== Polycomb protein Scm (Scm), Drosophila melanogaster [Q9VHA0] ==

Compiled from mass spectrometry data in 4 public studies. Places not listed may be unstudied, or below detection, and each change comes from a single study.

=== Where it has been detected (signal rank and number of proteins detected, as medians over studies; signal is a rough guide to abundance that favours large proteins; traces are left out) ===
  head | rank 3900 of 5800 (2 studies, 3700 to 4100)

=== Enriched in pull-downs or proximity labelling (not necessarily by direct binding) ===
  NTAP-Ph pull-down vs mock pull-down, in anti-protein A pull-downs from cryo-milled Drosophila melanogaster embryos: quantified only in NTAP-Ph (n=3)

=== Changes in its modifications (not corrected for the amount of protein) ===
  K574 SUMOylation (diGly remnant on lysine) (Q9VHA0): 6xHis-SUMO-TR pull-down vs wild-type control pull-down, in ovaries of adult Drosophila melanogaster, Ni-affinity purified and K-GG enriched: quantified only in His-SUMO (n=3)
  K624 SUMOylation (diGly remnant on lysine) (Q9VHA0): 6xHis-SUMO-TR pull-down vs wild-type control pull-down, in ovaries of adult Drosophila melanogaster, Ni-affinity purified and K-GG enriched: quantified only in His-SUMO (n=3)